# PE 15:0_20:4

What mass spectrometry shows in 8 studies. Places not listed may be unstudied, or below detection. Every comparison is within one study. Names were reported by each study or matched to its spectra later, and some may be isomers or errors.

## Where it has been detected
liver (Mus musculus) | 3 studies
MCF-7 cells (Homo sapiens) | 1 study
T-47D cells (Homo sapiens) | 1 study
A549 cells (Homo sapiens) | 1 study
MIA PaCa-2 cells (Homo sapiens) | 1 study
feces (Mus musculus) | 1 study
liver tumor (Mus musculus) | 1 study

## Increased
bone marrow-derived macrophages differentiated in culture from C57BL/6J mice; TLR7 ligand (24 h) vs untreated: quantified only in TLR7 24 h (n=4)
human T-47D breast cancer cells; giredestrant (1 nM, 7 days) vs DMSO: 2.3× (n=4)
human T-47D breast cancer cells; palbociclib (200 nM, 7 days) vs DMSO: 2.5× (n=4)
human T-47D breast cancer cells; giredestrant plus palbociclib (7 days) vs DMSO: 3.2× (n=4)